Proteins in SDS total lysates of wild-type mouse left ventricle [1-285 of 5140]

Left ventricles from wild-type mice aged 14 to 17 weeks were lysed in the strong detergent SDS to extract the total proteome, including poorly soluble structural proteins. They serve as controls in a study of the cardiac splicing regulator Rbm20.

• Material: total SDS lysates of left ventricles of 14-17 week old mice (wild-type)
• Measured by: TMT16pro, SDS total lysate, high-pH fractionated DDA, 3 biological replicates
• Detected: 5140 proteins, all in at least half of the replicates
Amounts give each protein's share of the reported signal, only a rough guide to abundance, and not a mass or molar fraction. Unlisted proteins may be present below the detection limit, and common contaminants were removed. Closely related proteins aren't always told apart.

rank	gene	name	share (%)
1	Myh6	Myosin-6	19
2	Ttn	Titin	8.3
3	Tpm1	Tropomyosin alpha-1 chain	3.6
4	Atp5f1a	ATP synthase F(1) complex subunit alpha, mitochondrial	1.8
5	Slc25a4	ADP/ATP translocase 1	1.1
6	Mybpc3	Myosin-binding protein C, cardiac-type	1
7	Des	Desmin	1
8	Actn2	Alpha-actinin-2	0.89
9	Alb	Albumin	0.88
10	Atp5f1b	ATP synthase F(1) complex catalytic subunit beta, mitochondrial	0.81
11	Myom2	Myomesin 2	0.78
12	Hadha	Trifunctional enzyme subunit alpha, mitochondrial	0.67
13	Atp2a2	Sarcoplasmic/endoplasmic reticulum calcium ATPase 2	0.67
14	Plec	Plectin	0.55
15	Dsp	Desmoplakin	0.54
16	Tnnt2	Troponin T, cardiac muscle	0.51
17	Myom1	Myomesin-1	0.47
18	Obscn	Obscurin	0.39
19	Ryr2	Ryanodine receptor 2	0.36
20	Myh11	Myosin-11	0.36
21	Sptan1	Spectrin alpha chain, non-erythrocytic 1	0.35
22	Aco2	Aconitate hydratase, mitochondrial	0.34
23	Hadhb	Trifunctional enzyme subunit beta, mitochondrial	0.33
24	Vim	Vimentin	0.31
25	Tnni3	Troponin I, cardiac muscle	0.3
26	Dmd	Dystrophin	0.3
27	Lama2	Laminin subunit alpha-2	0.3
28	Sptbn1	Spectrin beta chain, non-erythrocytic 1	0.29
29	Immt	MICOS complex subunit Mic60	0.29
30	Myh9	Myosin-9	0.29
31	Vcl	Vinculin	0.27
32	Etfdh	Electron transfer flavoprotein-ubiquinone oxidoreductase, mitochondrial	0.27
33	Atp1a1	Sodium/potassium-transporting ATPase subunit alpha-1	0.27
34	Idh2	Isocitrate dehydrogenase [NADP], mitochondrial	0.26
35	Acadvl	Very long-chain specific acyl-CoA dehydrogenase, mitochondrial	0.26
36	H2bc9	Histone H2B type 1-H	0.26
37	Lamc1	Laminin subunit gamma-1	0.25
38	Flnc	Filamin-C	0.25
39	Nebl	Nebulette	0.24
40	Sdha	Succinate dehydrogenase [ubiquinone] flavoprotein subunit, mitochondrial	0.23
41	Lmna	Prelamin-A/C	0.23
42	Col6a3	Collagen, type VI, alpha 3	0.23
43	Hspd1	60 kDa heat shock protein, mitochondrial	0.23
44	Hspg2	Basement membrane-specific heparan sulfate proteoglycan core protein	0.23
45	Got2	Aspartate aminotransferase, mitochondrial	0.22
46	Hspa8	Heat shock cognate 71 kDa protein	0.22
47	Dync1h1	Cytoplasmic dynein 1 heavy chain 1	0.22
48	H3-5	Histone H3.3C	0.21
49	Myh7	Myosin-7	0.21
50	Slc25a3	Solute carrier family 25 member 3	0.21
51	Sucla2	Succinate--CoA ligase [ADP-forming] subunit beta, mitochondrial	0.21
52	Acsl1	Long-chain-fatty-acid--CoA ligase 1	0.21
53	Ndufs1	NADH-ubiquinone oxidoreductase 75 kDa subunit, mitochondrial	0.21
54	Ckmt2	Creatine kinase S-type, mitochondrial	0.21
55	Hbb-bs	Beta-globin	0.2
56	Mdh1	Malate dehydrogenase, cytoplasmic	0.2
57	Uqcrc2	Cytochrome b-c1 complex subunit 2, mitochondrial	0.2
58	Eno3	Beta-enolase	0.2
59	Srl	Sarcalumenin	0.2
60	Hspa9	Stress-70 protein, mitochondrial	0.19
61	Acaa2	3-ketoacyl-CoA thiolase, mitochondrial	0.18
62	Ahnak	AHNAK nucleoprotein (desmoyokin)	0.18
63	Fbn1	Fibrillin-1	0.18
64	Hist2h2aa1	Histone H2A type 2-A	0.18
65	Sptb	Spectrin beta chain, erythrocytic	0.18
66	Lamb1	Laminin subunit beta-1	0.17
67	Etfa	Electron transfer flavoprotein subunit alpha, mitochondrial	0.17
68	Eef1a2	Elongation factor 1-alpha 2	0.16
69	Hsp90ab1	Heat shock protein HSP 90-beta	0.16
70	Uqcrc1	Cytochrome b-c1 complex subunit 1, mitochondrial	0.16
71	Col1a1	Collagen alpha-1(I) chain	0.16
72	Cpt1b	Carnitine O-palmitoyltransferase 1, muscle isoform	0.15
73	Fga	Fibrinogen alpha chain	0.15
74	Hba	Hemoglobin subunit alpha	0.15
75	H1-2	Histone H1.2	0.15
76	Ogdh	2-oxoglutarate dehydrogenase complex component E1	0.15
77	Acadl	Long-chain specific acyl-CoA dehydrogenase, mitochondrial	0.15
78	Tuba4a	Tubulin alpha-4A chain	0.15
79	Uqcrfs1	Cytochrome b-c1 complex subunit Rieske, mitochondrial	0.14
80	Phb2	Prohibitin-2	0.14
81	Vwa8	von Willebrand factor A domain-containing protein 8	0.14
82	Pdha1	Pyruvate dehydrogenase E1 component subunit alpha, somatic form, mitochondrial	0.14
83	Vdac1	Non-selective voltage-gated ion channel VDAC1	0.14
84	Tf	Serotransferrin	0.14
85	H4c1	Histone H4	0.14
86	Lrpprc	Leucine-rich PPR motif-containing protein, mitochondrial	0.13
87	Pygm	Glycogen phosphorylase, muscle form	0.13
88	Aldoa	Fructose-bisphosphate aldolase A	0.13
89	Ndufv1	NADH dehydrogenase [ubiquinone] flavoprotein 1, mitochondrial	0.13
90	Tln2	Talin-2	0.13
91	Sorbs2	Sorbin and SH3 domain-containing protein 2	0.13
92	Nid1	Nidogen-1	0.12
93	H1-3	Histone H1.3	0.12
94	Tln1	Talin-1	0.12
95	Lamb2	Laminin subunit beta-2	0.12
96	Canx	Calnexin	0.12
97	Flna	Filamin-A	0.12
98	Arhgap31	Rho GTPase-activating protein 31	0.12
99	Mdh2	Malate dehydrogenase, mitochondrial	0.12
100	Atp5f1c	ATP synthase F(1) complex subunit gamma, mitochondrial	0.11
101	Myl2	Myosin regulatory light chain 2, ventricular/cardiac muscle isoform	0.11
102	Spta1	Spectrin alpha chain, erythrocytic 1	0.11
103	Fgg	Fibrinogen gamma chain	0.11
104	Atp5pb	ATP synthase peripheral stalk subunit b, mitochondrial	0.11
105	Pkm	Pyruvate kinase PKM	0.11
106	Sdhb	Succinate dehydrogenase [ubiquinone] iron-sulfur subunit, mitochondrial	0.11
107	Dld	Dihydrolipoyl dehydrogenase, mitochondrial	0.11
108	Pum1	Pumilio homolog 1	0.11
109	Lmnb1	Lamin-B1	0.1
110	Ckm	Creatine kinase M-type	0.1
111	C3	Complement C3	0.1
112	Col6a1	Collagen alpha-1(VI) chain	0.1
113	Msn	Moesin	0.1
114	Anxa6	Annexin A6	0.097
115	Tufm	Elongation factor Tu, mitochondrial	0.097
116	Ablim1	Actin-binding LIM protein 1	0.096
117	Echs1	Enoyl-CoA hydratase, mitochondrial	0.096
118	Hspa5	Endoplasmic reticulum chaperone BiP	0.096
119	Hk1	Hexokinase-1	0.095
120	Gsn	Gelsolin	0.095
121	Cd36	Platelet glycoprotein 4	0.093
122	Ehd2	EH domain-containing protein 2	0.092
123	Casq2	Calsequestrin-2	0.092
124	Nexn	Nexilin	0.091
125	Cpt2	Carnitine O-palmitoyltransferase 2, mitochondrial	0.091
126	Acadm	Medium-chain specific acyl-CoA dehydrogenase, mitochondrial	0.09
127	Eno1	Alpha-enolase	0.09
128	Pgk1	Phosphoglycerate kinase 1	0.09
129	Plin4	Perilipin-4	0.089
130	Jup	Junction plakoglobin	0.088
131	Hadh	Hydroxyacyl-coenzyme A dehydrogenase, mitochondrial	0.087
132	Nrap	Nebulin-related-anchoring protein	0.087
133	Speg	Striated muscle-specific serine/threonine-protein kinase	0.086
134	Crat	Carnitine O-acetyltransferase	0.085
135	Apoa1	Apolipoprotein A-I	0.084
136	Ldhb	L-lactate dehydrogenase B chain	0.084
137	Cavin1	Caveolae-associated protein 1	0.083
138	Ech1	Delta(3,5)-Delta(2,4)-dienoyl-CoA isomerase, mitochondrial	0.082
139	Myl3	Myosin light chain 3	0.082
140	Pdhb	Pyruvate dehydrogenase E1 component subunit beta, mitochondrial	0.081
141	Myoz2	Myozenin-2	0.081
142	Slc25a20	Mitochondrial carnitine/acylcarnitine carrier protein	0.08
143	Ctnna1	Catenin alpha-1	0.079
144	Cltc	Clathrin heavy chain 1	0.077
145	Atp1b1	Sodium/potassium-transporting ATPase subunit beta-1	0.076
146	Got1	Aspartate aminotransferase, cytoplasmic	0.075
147	Fn1	Fibronectin	0.075
148	Acat1	Acetyl-CoA acetyltransferase, mitochondrial	0.075
149	Acad12	Acyl-Coenzyme A dehydrogenase family, member 12	0.074
150	Lmo7	LIM domain only 7	0.074
151	Dbt	Lipoamide acyltransferase component of branched-chain alpha-keto acid dehydrogenase complex, mitochondrial	0.073
152	Dst	Dystonin	0.073
153	Lonp1	Lon protease homolog, mitochondrial	0.073
154	Aifm1	Apoptosis-inducing factor 1, mitochondrial	0.073
155	Slc25a12	Electrogenic aspartate/glutamate antiporter SLC25A12, mitochondrial	0.072
156	Ndufa9	NADH dehydrogenase [ubiquinone] 1 alpha subcomplex subunit 9, mitochondrial	0.071
157	Vwf	von Willebrand factor	0.071
158	Slc25a11	Mitochondrial 2-oxoglutarate/malate carrier protein	0.071
159	Myh7b	Myosin-7B	0.07
160	Slc25a5	ADP/ATP translocase 2	0.069
161	Synpo2l	Synaptopodin 2-like protein	0.069
162	Col6a2	Collagen alpha-2(VI) chain	0.067
163	Atp5po	ATP synthase peripheral stalk subunit OSCP, mitochondrial	0.067
164	Hsp90b1	Endoplasmin	0.067
165	Macf1	Microtubule-actin cross-linking factor 1, isoforms 1/2/3/4	0.066
166	Fgb	Fibrinogen beta chain	0.066
167	Slc4a1	Band 3 anion transport protein	0.066
168	Ndufs3	NADH dehydrogenase [ubiquinone] iron-sulfur protein 3, mitochondrial	0.065
169	Pzp	Pregnancy zone protein	0.065
170	Ktn1	Kinectin	0.065
171	Naca	Nascent polypeptide-associated complex subunit alpha, muscle-specific form	0.064
172	Unc45b	Protein unc-45 homolog B	0.064
173	Tns1	Tensin-1	0.064
174	Smyd1	Histone-lysine N-methyltransferase Smyd1	0.064
175	Rrbp1	Ribosome-binding protein 1	0.063
176	H1-0	Histone H1.0	0.063
177	Ppp1r12b	Protein phosphatase 1 regulatory subunit 12B	0.063
178	Ank2	Ankyrin-2	0.063
179	Ogdhl	oxoglutarate dehydrogenase (succinyl-transferring)	0.063
180	Capzb	F-actin-capping protein subunit beta	0.063
181	Dnm1l	Dynamin-1-like protein	0.062
182	Decr1	2,4-dienoyl-CoA reductase [(3E)-enoyl-CoA-producing], mitochondrial	0.062
183	Dsg2	Desmoglein-2	0.062
184	Cmya5	Cardiomyopathy-associated protein 5	0.062
185	Myh14	Myosin-14	0.062
186	Pkp2	Plakophilin-2	0.061
187	Afg3l2	Mitochondrial inner membrane m-AAA protease component AFG3L2	0.061
188	Vdac2	Non-selective voltage-gated ion channel VDAC2	0.061
189	Mtco2	Cytochrome c oxidase subunit 2	0.061
190	Jph2	Junctophilin-2	0.061
191	Pygb	Glycogen phosphorylase, brain form	0.061
192	Opa1	Dynamin-like GTPase OPA1, mitochondrial	0.06
193	Ank1	Ankyrin-1	0.059
194	Xirp2	Xin actin-binding repeat-containing protein 2	0.059
195	Svil	Supervillin	0.059
196	Cox4i1	Cytochrome c oxidase subunit 4 isoform 1, mitochondrial	0.059
197	Hnrnpa2b1	Heterogeneous nuclear ribonucleoproteins A2/B1	0.058
198	Fhl2	Four and a half LIM domains protein 2	0.057
199	Ldb3	LIM domain-binding protein 3	0.057
200	Myh13	Myosin, heavy polypeptide 13, skeletal muscle	0.057
201	Gpi	Glucose-6-phosphate isomerase	0.057
202	Mccc1	Methylcrotonoyl-CoA carboxylase subunit alpha, mitochondrial	0.056
203	Cs	Citrate synthase, mitochondrial	0.056
204	Vcp	Transitional endoplasmic reticulum ATPase	0.056
205	Anxa2	Annexin A2	0.055
206	Pgam2	Phosphoglycerate mutase 2	0.055
207	Slc25a13	Electrogenic aspartate/glutamate antiporter SLC25A13, mitochondrial	0.054
208	Hsdl2	Hydroxysteroid dehydrogenase-like protein 2	0.054
209	Chchd3	MICOS complex subunit Mic19	0.054
210	Oxct1	Succinyl-CoA:3-ketoacid coenzyme A transferase 1, mitochondrial	0.054
211	Tomm70	Mitochondrial import receptor subunit TOM70	0.054
212	Myo1c	Unconventional myosin-Ic	0.054
213	Fh	Fumarate hydratase, mitochondrial	0.054
214	Ndufs2	NADH dehydrogenase [ubiquinone] iron-sulfur protein 2, mitochondrial	0.054
215	Tpm3	Tropomyosin alpha-3 chain	0.053
216	Fabp4	Fatty acid-binding protein, adipocyte	0.053
217	Sorbs1	Sorbin and SH3 domain-containing protein 1	0.052
218	Hnrnpu	Heterogeneous nuclear ribonucleoprotein U	0.052
219	Rps3	Small ribosomal subunit protein uS3	0.052
220	Ckap4	Cytoskeleton-associated protein 4	0.052
221	Etfb	Electron transfer flavoprotein subunit beta	0.052
222	Eef2	Elongation factor 2	0.051
223	Samm50	Sorting and assembly machinery component 50 homolog	0.051
224	Ivd	Isovaleryl-CoA dehydrogenase, mitochondrial	0.051
225	Ehd4	EH domain-containing protein 4	0.051
226	Vdac3	Non-selective voltage-gated ion channel VDAC3	0.051
227	Pcca	Propionyl-CoA carboxylase alpha chain, mitochondrial	0.051
228	Idh3b	Isocitrate dehydrogenase	0.05
229	Ccdc141	Coiled-coil domain-containing protein 141	0.05
230	Serpina1d	Alpha-1-antitrypsin 1-4	0.05
231	Ncl	Nucleolin	0.05
232	Sgcd	Delta-sarcoglycan	0.05
233	Rps11	Small ribosomal subunit protein uS17	0.049
234	Dhrs4	Dehydrogenase/reductase SDR family member 4	0.049
235	Pfkm	ATP-dependent 6-phosphofructokinase, muscle type	0.049
236	Hpx	Hemopexin	0.049
237	Fabp3	Fatty acid-binding protein, heart	0.049
238	Ehd1	EH domain-containing protein 1	0.048
239	Eprs1	Bifunctional glutamate/proline--tRNA ligase	0.048
240	Ndufa10	NADH dehydrogenase [ubiquinone] 1 alpha subcomplex subunit 10, mitochondrial	0.048
241	Gja1	Gap junction alpha-1 protein	0.047
242	Slmap	Sarcolemmal membrane-associated protein	0.047
243	Ndufa4	Cytochrome c oxidase subunit NDUFA4	0.047
244	Rps25	Small ribosomal subunit protein eS25	0.047
245	Pdcd6ip	Programmed cell death 6-interacting protein	0.047
246	Cox6c	Cytochrome c oxidase subunit 6C	0.047
247	Idh3a	Isocitrate dehydrogenase [NAD] subunit alpha, mitochondrial	0.046
248	Utrn	Utrophin	0.046
249	Trap1	Heat shock protein 75 kDa, mitochondrial	0.045
250	Agl	Glycogen debranching enzyme	0.045
251	Ywhag	14-3-3 protein gamma	0.044
252	Synpo2	Synaptopodin-2	0.044
253	Rps27a	Ubiquitin-ribosomal protein eS31 fusion protein	0.044
254	Dysf	Dysferlin	0.044
255	Actn4	Alpha-actinin-4	0.044
256	Tgm2	Protein-glutamine gamma-glutamyltransferase 2	0.044
257	Hk2	Hexokinase-2	0.044
258	Atp1a2	Sodium/potassium-transporting ATPase subunit alpha-2	0.043
259	Aldh6a1	Methylmalonate-semialdehyde/malonate-semialdehyde dehydrogenase [acylating], mitochondrial	0.043
260	Flnb	Filamin-B	0.043
261	Col1a2	Collagen alpha-2(I) chain	0.043
262	Acacb	Acetyl-CoA carboxylase 2	0.042
263	Ndufb10	NADH dehydrogenase [ubiquinone] 1 beta subcomplex subunit 10	0.042
264	Acads	Short-chain specific acyl-CoA dehydrogenase, mitochondrial	0.042
265	Dlat	Dihydrolipoyllysine-residue acetyltransferase component of pyruvate dehydrogenase complex, mitochondrial	0.042
266	Ak1	Adenylate kinase isoenzyme 1	0.042
267	Uba1	Ubiquitin-like modifier-activating enzyme 1	0.042
268	Myo18a	Unconventional myosin-XVIIIa	0.042
269	Maob	Amine oxidase [flavin-containing] B	0.042
270	Cand2	Cullin-associated NEDD8-dissociated protein 2	0.041
271	Rps3a	Small ribosomal subunit protein eS1	0.041
272	Suclg1	Succinate--CoA ligase [ADP/GDP-forming] subunit alpha, mitochondrial	0.041
273	Tpm4	Tropomyosin alpha-4 chain	0.041
274	Nipsnap2	Protein NipSnap homolog 2	0.041
275	Cct5	T-complex protein 1 subunit epsilon	0.041
276	Cald1	Caldesmon 1	0.041
277	Numa1	Nuclear mitotic apparatus protein 1	0.041
278	Hspa4	Heat shock 70 kDa protein 4	0.04
279	Eif3a	Eukaryotic translation initiation factor 3 subunit A	0.04
280	Cavin4	Caveolae-associated protein 4	0.04
281	Mylk3	Myosin light chain kinase 3	0.04
282	Idh3g	Isocitrate dehydrogenase [NAD] subunit gamma 1, mitochondrial	0.04
283	Tpr	Nucleoprotein TPR	0.04
284	Timm44	Mitochondrial import inner membrane translocase subunit TIM44	0.039
285	Rock2	Rho-associated protein kinase 2	0.039

Sarcomere and cytoskeletal proteins dominate, led by alpha-myosin heavy chain (Myh6), titin and tropomyosin. Beta-myosin (Myh7) is much lower, as expected in the adult mouse ventricle. Smooth-muscle myosin (Myh11) and albumin come from vessels and blood within the tissue.